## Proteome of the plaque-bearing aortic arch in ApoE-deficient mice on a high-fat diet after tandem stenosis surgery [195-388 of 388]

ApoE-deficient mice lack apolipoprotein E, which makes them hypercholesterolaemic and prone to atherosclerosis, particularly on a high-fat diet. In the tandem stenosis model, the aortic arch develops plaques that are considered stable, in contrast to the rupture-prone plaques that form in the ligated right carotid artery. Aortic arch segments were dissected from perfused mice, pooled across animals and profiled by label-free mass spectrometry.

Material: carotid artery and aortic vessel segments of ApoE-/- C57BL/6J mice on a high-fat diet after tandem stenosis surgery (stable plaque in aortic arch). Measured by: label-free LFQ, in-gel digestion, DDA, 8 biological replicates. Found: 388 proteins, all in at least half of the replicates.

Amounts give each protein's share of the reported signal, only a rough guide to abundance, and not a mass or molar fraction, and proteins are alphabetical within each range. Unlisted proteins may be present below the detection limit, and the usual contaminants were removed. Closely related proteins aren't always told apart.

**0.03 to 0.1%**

| symbol | description |
| --- | --- |
| Adipoq | Adiponectin |
| Anpep | Aminopeptidase N |
| Anxa4 | Annexin A4 |
| Apob | Apolipoprotein B-100 |
| Atp5po | ATP synthase peripheral stalk subunit OSCP, mitochondrial |
| Bcam | Basal cell adhesion molecule |
| C1qa | Complement C1q subcomponent subunit A |
| C1qc | Complement C1q subcomponent subunit C |
| Capg | Macrophage-capping protein |
| Cavin3 | Caveolae-associated protein 3 |
| Col15a1 | Collagen alpha-1(XV) chain |
| Coro1c | Coronin-1C |
| Cox4i1 | Cytochrome c oxidase subunit 4 isoform 1, mitochondrial |
| Cpt2 | Carnitine O-palmitoyltransferase 2, mitochondrial |
| Dlat | Dihydrolipoyllysine-residue acetyltransferase component of pyruvate dehydrogenase complex, mitochondrial |
| Echs1 | Enoyl-CoA hydratase, mitochondrial |
| Eci1 | Enoyl-CoA delta isomerase 1, mitochondrial |
| Ephx1 | Epoxide hydrolase 1 |
| Fermt2 | Fermitin family homolog 2 |
| Fh | Fumarate hydratase, mitochondrial |
| Gpd2 | Glycerol-3-phosphate dehydrogenase, mitochondrial |
| Hspd1 | 60 kDa heat shock protein, mitochondrial |
| Idh1 | Isocitrate dehydrogenase [NADP] cytoplasmic |
| Idh2 | Isocitrate dehydrogenase [NADP], mitochondrial |
| Itih1 | Inter-alpha-trypsin inhibitor heavy chain H1 |
| Ldhb | L-lactate dehydrogenase B chain |
| Lox | Protein-lysine 6-oxidase |
| Myo1c | Unconventional myosin-Ic |
| Oxct1 | Succinyl-CoA:3-ketoacid coenzyme A transferase 1, mitochondrial |
| P4hb | Protein disulfide-isomerase |
| Phb2 | Prohibitin-2 |
| Ppib | Peptidyl-prolyl cis-trans isomerase B |
| Pygm | Glycogen phosphorylase, muscle form |
| Rap1b/Rap1a | Ras-related protein Rap-1b |
| Rpl13 | Large ribosomal subunit protein eL13 |
| Rpl18 | Large ribosomal subunit protein eL18 |
| Rpl4 | Large ribosomal subunit protein uL4 |
| Rpl8 | Large ribosomal subunit protein uL2 |
| Rpn1 | Dolichyl-diphosphooligosaccharide--protein glycosyltransferase subunit 1 |
| Rpn2 | Dolichyl-diphosphooligosaccharide--protein glycosyltransferase subunit 2 |
| Rras | Ras-related protein R-Ras |
| Smtn | Smoothelin |
| Sucla2 | Succinate--CoA ligase [ADP-forming] subunit beta, mitochondrial |
| Suclg1 | Succinate--CoA ligase [ADP/GDP-forming] subunit alpha, mitochondrial |
| Taldo1 | Transaldolase |
| Tgfbi | Transforming growth factor-beta-induced protein ig-h3 |
| Vcp | Transitional endoplasmic reticulum ATPase |
| Vdac3 | Non-selective voltage-gated ion channel VDAC3 |
| Ywhae | 14-3-3 protein epsilon |
| Ywhag | 14-3-3 protein gamma |

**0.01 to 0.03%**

| gene | description |
| --- | --- |
| Acads | Short-chain specific acyl-CoA dehydrogenase, mitochondrial |
| Acan | Aggrecan core protein |
| Ace | Angiotensin-converting enzyme |
| Acly | ATP-citrate synthase |
| Actr2 | Actin-related protein 2 |
| Actr3 | Actin-related protein 3 |
| Akr1a1 | Aldo-keto reductase family 1 member A1 |
| Aldh6a1 | Methylmalonate-semialdehyde/malonate-semialdehyde dehydrogenase [acylating], mitochondrial |
| Anxa3 | Annexin A3 |
| Ap2b1 | AP-2 complex subunit beta |
| Arpc1b | Actin-related protein 2/3 complex subunit 1B |
| Atp1a1 | Sodium/potassium-transporting ATPase subunit alpha-1 |
| Atp5f1c | ATP synthase F(1) complex subunit gamma, mitochondrial |
| Atp5mf | ATP synthase F(0) complex subunit f, mitochondrial |
| C4b | Complement C4-B |
| Ca2 | Carbonic anhydrase 2 |
| Cald1 | Caldesmon 1 |
| Cct8 | T-complex protein 1 subunit theta |
| Cd5l | CD5 antigen-like |
| Ces1c | Carboxylesterase 1C |
| Ces1d | Carboxylesterase 1D |
| Ckap4 | Cytoskeleton-associated protein 4 |
| Clic1 | Chloride intracellular channel protein 1 |
| Clic4 | Chloride intracellular channel protein 4 |
| Col1a2 | Collagen alpha-2(I) chain |
| Cp | Ceruloplasmin |
| Cstb | Cystatin-B |
| Ctsz | Cathepsin Z |
| Cycs | Cytochrome c, somatic |
| Ddost | Dolichyl-diphosphooligosaccharide--protein glycosyltransferase 48 kDa subunit |
| Dlst | Dihydrolipoyllysine-residue succinyltransferase component of 2-oxoglutarate dehydrogenase complex, mitochondrial |
| Ech1 | Delta(3,5)-Delta(2,4)-dienoyl-CoA isomerase, mitochondrial |
| Eef1g | Elongation factor 1-gamma |
| Esyt1 | Extended synaptotagmin-1 |
| Fabp5 | Fatty acid-binding protein 5 |
| Fblim1 | Filamin-binding LIM protein 1 |
| Fbln2 | Fibulin-2 |
| Fmod | Fibromodulin |
| Ftl1 | Ferritin light chain 1 |
| Ganab | Neutral alpha-glucosidase AB |
| Gc | Vitamin D-binding protein |
| Glud1 | Glutamate dehydrogenase 1, mitochondrial |
| Glul | Glutamine synthetase |
| Gnai2 | Guanine nucleotide-binding protein G(i) subunit alpha-2 |
| Gpx1 | Glutathione peroxidase 1 |
| Gstm2 | Glutathione S-transferase Mu 2 |
| Hp | Haptoglobin |
| Htra1 | Serine protease HTRA1 |
| Igfbp7 | Insulin-like growth factor-binding protein 7 |
| Igkv3-7 | Ig kappa chain V-III region PC 3741/TEPC 111 |
| Igkv4-55 | Ig kappa chain V-VI region NQ2-6.1 |
| Igkv5-39 | Immunoglobulin kappa variable 5-39 |
| Immt | MICOS complex subunit Mic60 |
| Iqgap1 | Ras GTPase-activating-like protein IQGAP1 |
| Lmcd1 | LIM and cysteine-rich domains protein 1 |
| Lpp | Lipoma-preferred partner homolog |
| Lrrc59 | Leucine-rich repeat-containing protein 59 |
| Macroh2a1 | Core histone macro-H2A.1 |
| Mcpt4 | Mast cell protease 4 |
| Me1 | NADP-dependent malic enzyme |
| Myh10 | Myosin-10 |
| Myof | Myoferlin |
| Ndufa4 | Cytochrome c oxidase subunit NDUFA4 |
| Niban1 | Protein Niban 1 |
| Nid1 | Nidogen-1 |
| Oat | Ornithine aminotransferase, mitochondrial |
| Park7 | Parkinson disease protein 7 homolog |
| Pc | Pyruvate carboxylase, mitochondrial |
| Pdhb | Pyruvate dehydrogenase E1 component subunit beta, mitochondrial |
| Pdia4 | Protein disulfide-isomerase A4 |
| Pdia6 | Protein disulfide-isomerase A6 |
| Pdlim1 | PDZ and LIM domain protein 1 |
| Pdlim7 | PDZ and LIM domain protein 7 |
| Pebp1 | Phosphatidylethanolamine-binding protein 1 |
| Pgd | 6-phosphogluconate dehydrogenase, decarboxylating |
| Phb1 | Prohibitin 1 |
| Ppp1cb | Serine/threonine-protein phosphatase PP1-beta catalytic subunit |
| Prdx3 | Thioredoxin-dependent peroxide reductase, mitochondrial |
| Prdx5 | Peroxiredoxin-5, mitochondrial |
| Prdx6 | Peroxiredoxin-6 |
| Rab11b/Rab11a | Ras-related protein Rab-11B |
| Rab1a | Ras-related protein Rab-1A |
| Rab6b/Rab6a | Ras-related protein Rab-6B |
| Rab7a | Ras-related protein Rab-7a |
| Rac1/Rac3 | Ras-related C3 botulinum toxin substrate 1 |
| Rack1 | Small ribosomal subunit protein RACK1 |
| Ran/Rasl2-9 | GTP-binding nuclear protein Ran |
| Rpl11 | Large ribosomal subunit protein uL5 |
| Rpl3 | Large ribosomal subunit protein uL3 |
| Rpl5 | Large ribosomal subunit protein uL18 |
| Rpl6 | Large ribosomal subunit protein eL6 |
| Rpl7 | Large ribosomal subunit protein uL30 |
| Rpl7a | Large ribosomal subunit protein eL8 |
| Rplp0 | Large ribosomal subunit protein uL10 |
| Rps16 | Small ribosomal subunit protein uS9 |
| Rps18 | Small ribosomal subunit protein uS13 |
| Rps25 | Small ribosomal subunit protein eS25 |
| Rps3a | Small ribosomal subunit protein eS1 |
| Rps4x | Small ribosomal subunit protein eS4 |
| Rps9 | Small ribosomal subunit protein uS4 |
| Septin7 | Septin-7 |
| Serpina1b | Alpha-1-antitrypsin 1-2 |
| Serpinb6 | Serpin B6 |
| Serpinc1 | Antithrombin-III |
| Serpine2 | Glia-derived nexin |
| Sfxn3 | Sideroflexin-3 |
| Sh3bgrl | Adapter Sh3bgrl |
| Slc25a20 | Mitochondrial carnitine/acylcarnitine carrier protein |
| Slc4a1 | Band 3 anion transport protein |
| Slmap | Sarcolemmal membrane-associated protein |
| Sod1 | Superoxide dismutase [Cu-Zn] |
| Sptan1 | Spectrin alpha chain, non-erythrocytic 1 |
| Stom | Stomatin |
| Tgfb1i1 | Transforming growth factor beta-1-induced transcript 1 protein |
| Tinagl1 | Tubulointerstitial nephritis antigen-like |
| Tpp1 | Tripeptidyl-peptidase 1 |
| Tubb2a/Tubb2b | Tubulin beta-2A chain |
| Uba1 | Ubiquitin-like modifier-activating enzyme 1 |
| Vtn | Vitronectin |
| Ywhab | 14-3-3 protein beta/alpha |

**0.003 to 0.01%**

| gene | protein |
| --- | --- |
| Aifm1 | Apoptosis-inducing factor 1, mitochondrial |
| Aldh7a1 | Alpha-aminoadipic semialdehyde dehydrogenase |
| Arhgap1 | Rho GTPase-activating protein 1 |
| Eef1d | Elongation factor 1-delta |
| Emilin1 | EMILIN-1 |
| Hspa4 | Heat shock 70 kDa protein 4 |
| Itgav | Integrin alpha-V |
| Lmnb1 | Lamin-B1 |
| Mcam | Cell surface glycoprotein MUC18 |
| Mtch2 | Mitochondrial carrier homolog 2 |
| Plec | Plectin |
| Pnp | Purine nucleoside phosphorylase |
| Por | NADPH--cytochrome P450 reductase |
| Ppp2ca/Ppp2cb | Serine/threonine-protein phosphatase 2A catalytic subunit alpha isoform |
| Psma2 | Proteasome subunit alpha type-2 |
| Rab5c | Ras-related protein Rab-5C |
| Rpl13a | Large ribosomal subunit protein uL13 |
| Rpl14 | Large ribosomal subunit protein eL14 |
| Rps7 | Small ribosomal subunit protein eS7 |
| Selenbp1/Selenbp2 | Methanethiol oxidase |
| Sgcd | Delta-sarcoglycan |
| Slc25a11 | Mitochondrial 2-oxoglutarate/malate carrier protein |
| Vps35 | Vacuolar protein sorting-associated protein 35 |

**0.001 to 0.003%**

| gene name | name |
| --- | --- |
| Hnrnph1/Hnrnpf/Hnrnph2 | Heterogeneous nuclear ribonucleoprotein H |